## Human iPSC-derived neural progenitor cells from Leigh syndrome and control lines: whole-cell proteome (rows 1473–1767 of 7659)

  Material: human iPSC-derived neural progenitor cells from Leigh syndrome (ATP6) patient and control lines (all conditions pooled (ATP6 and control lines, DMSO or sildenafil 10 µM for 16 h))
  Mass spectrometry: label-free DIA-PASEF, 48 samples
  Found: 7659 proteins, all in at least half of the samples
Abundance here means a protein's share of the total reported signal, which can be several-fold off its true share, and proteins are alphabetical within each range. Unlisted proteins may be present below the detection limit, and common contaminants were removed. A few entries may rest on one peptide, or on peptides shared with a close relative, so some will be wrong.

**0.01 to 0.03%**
  ATP-binding cassette sub-family F member 2 (ABCF2) [Q9UG63]
  Costars family protein ABRACL (ABRACL) [Q9P1F3]
  Acetyl-CoA carboxylase 1 (ACACA) [Q13085]
  Alpha-adducin (ADD1) [P35611]
  Adenosine kinase (ADK) [P55263]
  Adenylosuccinate lyase (ADSL) [P30566]
  Protein ELYS (AHCTF1) [Q8WYP5]
  S-adenosylhomocysteine hydrolase-like protein 1 (AHCYL1) [O43865]
  A-kinase anchor protein 8-like (AKAP8L) [Q9ULX6]
  Delta-1-pyrroline-5-carboxylate dehydrogenase, mitochondrial (ALDH4A1) [P30038]
  RNA demethylase ALKBH5 (ALKBH5) [Q6P6C2]
  AP-1 complex subunit beta-1 (AP1B1) [Q10567]
  AP-3 complex subunit beta-1 (AP3B1) [O00203]
  ADP-ribosylation factor 4 (ARF4) [P18085]
  Arfaptin-1 (ARFIP1) [P53367]
  Rho guanine nucleotide exchange factor 7 (ARHGEF7) [Q14155]
  Armadillo repeat-containing protein 1 (ARMC1) [Q9NVT9]
  Armadillo repeat-containing X-linked protein 3 (ARMCX3) [Q9UH62]
  Set1/Ash2 histone methyltransferase complex subunit ASH2 (ASH2L) [Q9UBL3]
  Alpha-tubulin N-acetyltransferase 1 (ATAT1) [Q5SQI0]
  Activating transcription factor 7-interacting protein 1 (ATF7IP) [Q6VMQ6]
  V-type proton ATPase subunit d 1 (ATP6V0D1) [P61421]
  V-type proton ATPase subunit B, brain isoform (ATP6V1B2) [P21281]
  BAG family molecular chaperone regulator 2 (BAG2) [O95816]
  BAR/IMD domain-containing adapter protein 2 (BAIAP2) [Q9UQB8]
  BAP18
  BRCA2 and CDKN1A-interacting protein (BCCIP) [Q9P287]
  Golgi-resident adenosine 3',5'-bisphosphate 3'-phosphatase (BPNT2) [Q9NX62]
  Bromodomain-containing protein 4 (BRD4) [O60885]
  Uncharacterized protein C1orf198 (C1orf198) [Q9H425]
  C20orf27
  C7orf50
  Chromobox protein homolog 2 (CBX2) [Q14781]
  Leukocyte surface antigen CD47 (CD47) [Q08722]
  CD59 glycoprotein (CD59) [P13987]
  Cell surface hyaluronidase CEMIP2 (CEMIP2) [Q9UHN6]
  Centrosomal protein of 170 kDa (CEP170) [Q5SW79]
  CGG triplet repeat-binding protein 1 (CGGBP1) [Q9UFW8]
  Chromatin assembly factor 1 subunit B (CHAF1B) [Q13112]
  Mitochondrial intermembrane space import and assembly protein 40 (CHCHD4) [Q8N4Q1]
  Chromodomain-helicase-DNA-binding protein 1 (CHD1) [O14646]
  Charged multivesicular body protein 1b (CHMP1B) [Q7LBR1]
  Probable cytosolic iron-sulfur protein assembly protein CIAO1 (CIAO1) [O76071]
  Clathrin interactor 1 (CLINT1) [Q14677]
  Clathrin light chain B (CLTB) [P09497]
  N-acylneuraminate cytidylyltransferase (CMAS) [Q8NFW8]
  CCR4-NOT transcription complex subunit 3 (CNOT3) [O75175]
  COP9 signalosome complex subunit 5 (COPS5) [Q92905]
  Casein kinase II subunit alpha (CSNK2A1) [P68400]
  Cleavage stimulation factor subunit 2 (CSTF2) [P33240]
  C-terminal-binding protein 2 (CTBP2) [P56545]
  Transcriptional repressor CTCF (CTCF) [P49711]
  Dipeptidyl peptidase 1 (CTSC) [P53634]
  Cullin-1 (CUL1) [Q13616]
  Cullin-3 (CUL3) [Q13618]
  CYFIP-related Rac1 interactor B (CYRIB) [Q9NUQ9]
  Aspartate--tRNA ligase, mitochondrial (DARS2) [Q6PI48]
  DAZ-associated protein 1 (DAZAP1) [Q96EP5]
  Lipoamide acyltransferase component of branched-chain alpha-keto acid dehydrogenase complex, mitochondrial (DBT) [P11182]
  DDB1- and CUL4-associated factor 7 (DCAF7) [P61962]
  Dephospho-CoA kinase domain-containing protein (DCAKD) [Q8WVC6]
  Serine/threonine-protein kinase DCLK1 (DCLK1) [O15075]
  ATP-dependent RNA helicase DDX24 (DDX24) [Q9GZR7]
  Probable ATP-dependent RNA helicase DDX56 (DDX56) [Q9NY93]
  Density-regulated protein (DENR) [O43583]
  DNA fragmentation factor subunit alpha (DFFA) [O00273]
  Dehydrogenase/reductase SDR family member 7 (DHRS7) [Q9Y394]
  Disks large-associated protein 4 (DLGAP4) [Q9Y2H0]
  DnaJ homolog subfamily C member 10 (DNAJC10) [Q8IXB1]
  Developmentally-regulated GTP-binding protein 2 (DRG2) [P55039]
  Probable rRNA-processing protein EBP2 (EBNA1BP2) [Q99848]
  Histone-lysine N-methyltransferase EHMT2 (EHMT2) [Q96KQ7]
  Eukaryotic translation initiation factor 3 subunit K (EIF3K) [Q9UBQ5]
  Eukaryotic translation initiation factor 4E-binding protein 1 (EIF4EBP1) [Q13541]
  ER membrane protein complex subunit 2 (EMC2) [Q15006]
  ERO1-like protein alpha (ERO1A) [Q96HE7]
  Exosome complex component 10 (EXOSC10) [Q01780]
  Exosome complex component RRP4 (EXOSC2) [Q13868]
  Exosome complex component MTR3 (EXOSC6) [Q5RKV6]
  Oxaloacetate tautomerase FAHD1, mitochondrial (FAHD1) [Q6P587]
  Protein FAM114A2 (FAM114A2) [Q9NRY5]
  Protein FAM136A (FAM136A) [Q96C01]
  Protein FAM162A (FAM162A) [Q96A26]
  Protein FAM171B (FAM171B) [Q6P995]
  Protein FAM3C (FAM3C) [Q92520]
  Fibronectin type-III domain-containing protein 3A (FNDC3A) [Q9Y2H6]
  Polypeptide N-acetylgalactosaminyltransferase 2 (GALNT2) [Q10471]
  Gamma-glutamylcyclotransferase (GGCT) [O75223]
  DNA replication complex GINS protein PSF2 (GINS2) [Q9Y248]
  GMP reductase 2 (GMPR2) [Q9P2T1]
  Guanine nucleotide-binding protein G(q) subunit alpha (GNAQ) [P50148]
  GNAS
  Glucosamine 6-phosphate N-acetyltransferase (GNPNAT1) [Q96EK6]
  Golgi reassembly-stacking protein 2 (GORASP2) [Q9H8Y8]
  Gephyrin (GPHN) [Q9NQX3]
  Eukaryotic peptide chain release factor GTP-binding subunit ERF3A (GSPT1) [P15170]
  Glutathione S-transferase Mu 2 (GSTM2) [P28161]
  General transcription factor IIF subunit 1 (GTF2F1) [P35269]
  General transcription factor 3C polypeptide 2 (GTF3C2) [Q8WUA4]
  HEAT repeat-containing protein 1 (HEATR1) [Q9H583]
  3-hydroxyisobutyrate dehydrogenase, mitochondrial (HIBADH) [P31937]
  Huntingtin-interacting protein 1 (HIP1) [O00291]
  Hexokinase-2 (HK2) [P52789]
  High mobility group nucleosome-binding domain-containing protein 5 (HMGN5) [P82970]
  Heme oxygenase 2 (HMOX2) [P30519]
  Heterogeneous nuclear ribonucleoprotein L-like (HNRNPLL) [Q8WVV9]
  Heparan sulfate 2-O-sulfotransferase 1 (HS2ST1) [Q7LGA3]
  Hydroxysteroid dehydrogenase-like protein 2 (HSDL2) [Q6YN16]
  Insulin-degrading enzyme (IDE) [P14735]
  Integrin-linked kinase-associated serine/threonine phosphatase 2C (ILKAP) [Q9H0C8]
  Inositol monophosphatase 1 (IMPA1) [P29218]
  Immunity-related GTPase family Q protein (IRGQ) [Q8WZA9]
  Isochorismatase domain-containing protein 1 (ISOC1) [Q96CN7]
  Isovaleryl-CoA dehydrogenase, mitochondrial (IVD) [P26440]
  Kinesin-like protein KIF22 (KIF22) [Q14807]
  Kinesin heavy chain isoform 5C (KIF5C) [O60282]
  Kinesin light chain 2 (KLC2) [Q9H0B6]
  Ragulator complex protein LAMTOR1 (LAMTOR1) [Q6IAA8]
  Ragulator complex protein LAMTOR2 (LAMTOR2) [Q9Y2Q5]
  Low-density lipoprotein receptor (LDLR) [P01130]
  LIM domain and actin-binding protein 1 (LIMA1) [Q9UHB6]
  Lethal(2) giant larvae protein homolog 1 (LLGL1) [Q15334]
  Protein LLP homolog (LLPH) [Q9BRT6]
  Alpha-2-macroglobulin receptor-associated protein (LRPAP1) [P30533]
  Leucine-rich repeat-containing protein 40 (LRRC40) [Q9H9A6]
  Protein LSM14 homolog A (LSM14A) [Q8ND56]
  U6 snRNA-associated Sm-like protein LSm8 (LSM8) [O95777]
  Leucine zipper transcription factor-like protein 1 (LZTFL1) [Q9NQ48]
  m-AAA protease-interacting protein 1, mitochondrial (MAIP1) [Q8WWC4]
  Protein MAK16 homolog (MAK16) [Q9BXY0]
  Mitochondrial antiviral-signaling protein (MAVS) [Q7Z434]
  Membrane-bound acylglycerophosphatidylinositol O-acyltransferase MBOAT7 (MBOAT7) [Q96N66]
  Mannosyl-oligosaccharide glucosidase (MOGS) [Q13724]
  Mannose-P-dolichol utilization defect 1 protein (MPDU1) [O75352]
  U3 small nucleolar ribonucleoprotein protein MPP10 (MPHOSPH10) [O00566]
  Double-strand break repair protein MRE11 (MRE11) [P49959]
  Large ribosomal subunit protein uL13m (MRPL13) [Q9BYD1]
  Large ribosomal subunit protein uL18m (MRPL18) [Q9H0U6]
  Large ribosomal subunit protein bL19m (MRPL19) [P49406]
  Large ribosomal subunit protein bL27m (MRPL27) [Q9P0M9]
  Large ribosomal subunit protein uL3m (MRPL3) [P09001]
  Large ribosomal subunit protein mL37 (MRPL37) [Q9BZE1]
  Large ribosomal subunit protein mL39 (MRPL39) [Q9NYK5]
  Large ribosomal subunit protein uL4m (MRPL4) [Q9BYD3]
  Large ribosomal subunit protein mL44 (MRPL44) [Q9H9J2]
  Large ribosomal subunit protein mL45 (MRPL45) [Q9BRJ2]
  Large ribosomal subunit protein mL46 (MRPL46) [Q9H2W6]
  Large ribosomal subunit protein uL29m (MRPL47) [Q9HD33]
  Large ribosomal subunit protein mL51 (MRPL51) [Q4U2R6]
  Large ribosomal subunit protein mL63 (MRPL57) [Q9BQC6]
  Small ribosomal subunit protein mS40 (MRPS18B) [Q9Y676]
  Small ribosomal subunit protein bS6m (MRPS6) [P82932]
  Small ribosomal subunit protein uS7m (MRPS7) [Q9Y2R9]
  Bifunctional methylenetetrahydrofolate dehydrogenase/cyclohydrolase, mitochondrial (MTHFD2) [P13995]
  Myosin light chain kinase, smooth muscle (MYLK) [Q15746]
  Unconventional myosin-VI (MYO6) [Q9UM54]
  Nck-associated protein 1 (NCKAP1) [Q9Y2A7]
  NADH dehydrogenase [ubiquinone] 1 alpha subcomplex subunit 2 (NDUFA2) [O43678]
  NADH dehydrogenase [ubiquinone] 1 beta subcomplex subunit 10 (NDUFB10) [O96000]
  NADH dehydrogenase [ubiquinone] 1 beta subcomplex subunit 11, mitochondrial (NDUFB11) [Q9NX14]
  NADH dehydrogenase [ubiquinone] 1 beta subcomplex subunit 3 (NDUFB3) [O43676]
  NADH dehydrogenase [ubiquinone] iron-sulfur protein 3, mitochondrial (NDUFS3) [O75489]
  NADH dehydrogenase [ubiquinone] iron-sulfur protein 4, mitochondrial (NDUFS4) [O43181]
  NADH dehydrogenase [ubiquinone] iron-sulfur protein 7, mitochondrial (NDUFS7) [O75251]
  NADH dehydrogenase [ubiquinone] iron-sulfur protein 8, mitochondrial (NDUFS8) [O00217]
  Negative elongation factor A (NELFA) [Q9H3P2]
  Negative elongation factor B (NELFB) [Q8WX92]
  Neudesin (NENF) [Q9UMX5]
  MKI67 FHA domain-interacting nucleolar phosphoprotein (NIFK) [Q9BYG3]
  Neurolysin, mitochondrial (NLN) [Q9BYT8]
  Nucleolar complex protein 2 homolog (NOC2L) [Q9Y3T9]
  Nucleolar protein 10 (NOL10) [Q9BSC4]
  Polynucleotide 5'-hydroxyl-kinase NOL9 (NOL9) [Q5SY16]
  GTPase NRas (NRAS) [P01111]
  Nucleobindin-2 (NUCB2) [P80303]
  FMR1-interacting protein NUFIP2 (NUFIP2) [Q7Z417]
  Nuclear pore complex protein Nup205 (NUP205) [Q92621]
  OCIA domain-containing protein 1 (OCIAD1) [Q9NX40]
  Outer dynein arm-docking complex subunit 4 (ODAD4) [Q96NG3]
  Oxysterol-binding protein-related protein 8 (OSBPL8) [Q9BZF1]
  Protein kinase C and casein kinase substrate in neurons protein 2 (PACSIN2) [Q9UNF0]
  Platelet-activating factor acetylhydrolase IB subunit alpha2 (PAFAH1B2) [P68402]
  Protein PALS2 (PALS2) [Q9NZW5]
  Bifunctional 3'-phosphoadenosine 5'-phosphosulfate synthase 1 (PAPSS1) [O43252]
  Lymphokine-activated killer T-cell-originated protein kinase (PBK) [Q96KB5]
  Pre-B-cell leukemia transcription factor 1 (PBX1) [P40424]
  Propionyl-CoA carboxylase alpha chain, mitochondrial (PCCA) [P05165]
  Pyruvate dehydrogenase protein X component, mitochondrial (PDHX) [O00330]
  PDZ and LIM domain protein 5 (PDLIM5) [Q96HC4]
  Pyridoxal kinase (PDXK) [O00764]
  Retrotransposon-derived protein PEG10 (PEG10) [Q86TG7]
  Proline-, glutamic acid- and leucine-rich protein 1 (PELP1) [Q8IZL8]
  Prefoldin subunit 4 (PFDN4) [Q9NQP4]
  Serine/threonine-protein phosphatase PGAM5, mitochondrial (PGAM5) [Q96HS1]
  6-phosphogluconolactonase (PGLS) [O95336]
  Phosphatidylinositol-binding clathrin assembly protein (PICALM) [Q13492]
  Peptidyl-prolyl cis-trans isomerase NIMA-interacting 4 (PIN4) [Q9Y237]
  Purine nucleoside phosphorylase (PNP) [P00491]
  GDP-fucose protein O-fucosyltransferase 1 (POFUT1) [Q9H488]
  DNA-directed RNA polymerase II subunit RPB2 (POLR2B) [P30876]
  DNA-directed RNA polymerase II subunit RPB4 (POLR2D) [O15514]
  DNA-directed RNA polymerase II subunit RPB11-a (POLR2J) [P52435]
  Serum paraoxonase/arylesterase 2 (PON2) [Q15165]
  Ribonucleases P/MRP protein subunit POP1 (POP1) [Q99575]
  POTE ankyrin domain family member I (POTEI) [P0CG38]
  Amidophosphoribosyltransferase (PPAT) [Q06203]
  Peptidyl-prolyl cis-trans isomerase-like 1 (PPIL1) [Q9Y3C6]
  Serine/threonine-protein phosphatase 1 regulatory subunit 10 (PPP1R10) [Q96QC0]
  Protein phosphatase 1 regulatory subunit 7 (PPP1R7) [Q15435]
  Nuclear inhibitor of protein phosphatase 1 (PPP1R8) [Q12972]
  Serine/threonine-protein phosphatase 6 catalytic subunit (PPP6C) [O00743]
  cAMP-dependent protein kinase type I-alpha regulatory subunit (PRKAR1A) [P10644]
  Protein PRRC1 (PRRC1) [Q96M27]
  26S proteasome non-ATPase regulatory subunit 10 (PSMD10) [O75832]
  Receptor-type tyrosine-protein phosphatase zeta (PTPRZ1) [P23471]
  Pseudouridylate synthase 7 homolog (PUS7) [Q96PZ0]
  Glycogen phosphorylase, liver form (PYGL) [P06737]
  Nicotinate-nucleotide pyrophosphorylase [carboxylating] (QPRT) [Q15274]
  Retinoblastoma-associated protein (RB1) [P06400]
  RBM10
  RNA-binding protein 15 (RBM15) [Q96T37]
  RNA-binding protein 34 (RBM34) [P42696]
  Recombining binding protein suppressor of hairless (RBPJ) [Q06330]
  Retinol dehydrogenase 11 (RDH11) [Q8TC12]
  Replication factor C subunit 5 (RFC5) [P40937]
  Mitochondrial Rho GTPase 1 (RHOT1) [Q8IXI2]
  mRNA cap guanine-N(7) methyltransferase (RNMT) [O43148]
  Regulation of nuclear pre-mRNA domain-containing protein 1A (RPRD1A) [Q96P16]
  Ribosomal RNA processing protein 1 homolog A (RRP1) [P56182]
  RRP12-like protein (RRP12) [Q5JTH9]
  RRP15-like protein (RRP15) [Q9Y3B9]
  Ribosome biogenesis regulatory protein homolog (RRS1) [Q15050]
  RNA polymerase-associated protein RTF1 homolog (RTF1) [Q92541]
  Protein RUFY3 (RUFY3) [Q7L099]
  Sal-like protein 4 (SALL4) [Q9UJQ4]
  Stearoyl-CoA desaturase (SCD) [O00767]
  Stromal cell-derived factor 2 (SDF2) [Q99470]
  45 kDa calcium-binding protein (SDF4) [Q9BRK5]
  Succinate dehydrogenase [ubiquinone] flavoprotein subunit, mitochondrial (SDHA) [P31040]
  Succinate dehydrogenase assembly factor 4, mitochondrial (SDHAF4) [Q5VUM1]
  Protein transport protein Sec23A (SEC23A) [Q15436]
  SEC23-interacting protein (SEC23IP) [Q9Y6Y8]
  Translocation protein SEC62 (SEC62) [Q99442]
  Sentrin-specific protease 3 (SENP3) [Q9H4L4]
  Paired amphipathic helix protein Sin3a (SIN3A) [Q96ST3]
  Structural maintenance of chromosomes protein 2 (SMC2) [O95347]
  Survival of motor neuron-related-splicing factor 30 (SMNDC1) [O75940]
  SPARC-related modular calcium-binding protein 1 (SMOC1) [Q9H4F8]
  Small nuclear ribonucleoprotein F (SNRPF) [P62306]
  Sorting nexin-6 (SNX6) [Q9UNH7]
  Double-stranded RNA-binding protein Staufen homolog 1 (STAU1) [O95793]
  Serine/threonine-protein kinase 26 (STK26) [Q9P289]
  STE20/SPS1-related proline-alanine-rich protein kinase (STK39) [Q9UEW8]
  Syntaxin-12 (STX12) [Q86Y82]
  Translational activator of cytochrome c oxidase 1 (TACO1) [Q9BSH4]
  Tubulin-specific chaperone E (TBCE) [Q15813]
  Transcription elongation regulator 1 (TCERG1) [O14776]
  Telomeric repeat-binding factor 2-interacting protein 1 (TERF2IP) [Q9NYB0]
  Testis-expressed protein 10 (TEX10) [Q9NXF1]
  THO complex subunit 1 (THOC1) [Q96FV9]
  THO complex subunit 2 (THOC2) [Q8NI27]
  THO complex subunit 3 (THOC3) [Q96J01]
  Fructose-2,6-bisphosphatase TIGAR (TIGAR) [Q9NQ88]
  Translation machinery-associated protein 16 (TMA16) [Q96EY4]
  Calcium load-activated calcium channel (TMCO1) [Q9UM00]
  Transmembrane emp24 domain-containing protein 2 (TMED2) [Q15363]
  Transmembrane protein 106B (TMEM106B) [Q9NUM4]
  182 kDa tankyrase-1-binding protein (TNKS1BP1) [Q9C0C2]
  Transportin-3 (TNPO3) [Q9Y5L0]
  Mitochondrial import receptor subunit TOM22 homolog (TOMM22) [Q9NS69]
  Targeting protein for Xklp2 (TPX2) [Q9ULW0]
  Transformer-2 protein homolog alpha (TRA2A) [Q13595]
  TTC37
  Tubulin beta-4A chain (TUBB4A) [P04350]
  Ubiquitin-associated protein 2 (UBAP2) [Q5T6F2]
  Ubiquitin-conjugating enzyme E2 A (UBE2A) [P49459]
  Ubiquitin-conjugating enzyme E2 C (UBE2C) [O00762]
  (E3-independent) E2 ubiquitin-conjugating enzyme (UBE2O) [Q9C0C9]
  Ufm1-specific protease 2 (UFSP2) [Q9NUQ7]
  Uridine 5'-monophosphate synthase (UMPS) [P11172]
  Unconventional prefoldin RPB5 interactor 1 (URI1) [O94763]
  U3 small nucleolar RNA-associated protein 15 homolog (UTP15) [Q8TED0]
  U3 small nucleolar RNA-associated protein 18 homolog (UTP18) [Q9Y5J1]
  Vascular endothelial zinc finger 1 (VEZF1) [Q14119]
  Vacuolar protein sorting-associated protein VTA1 homolog (VTA1) [Q9NP79]
  WD repeat-containing protein 43 (WDR43) [Q15061]
  WD repeat-containing protein 70 (WDR70) [Q9NW82]
  Exportin-5 (XPO5) [Q9HAV4]
  Tyrosine--tRNA ligase, mitochondrial (YARS2) [Q9Y2Z4]
  Zinc finger CCCH domain-containing protein 18 (ZC3H18) [Q86VM9]
  Zinc finger protein-like 1 (ZFPL1) [O95159]
  CAAX prenyl protease 1 homolog (ZMPSTE24) [O75844]
  Zinc finger protein 22 (ZNF22) [P17026]
  Zinc finger protein 423 (ZNF423) [Q2M1K9]
  Zyxin (ZYX) [Q15942]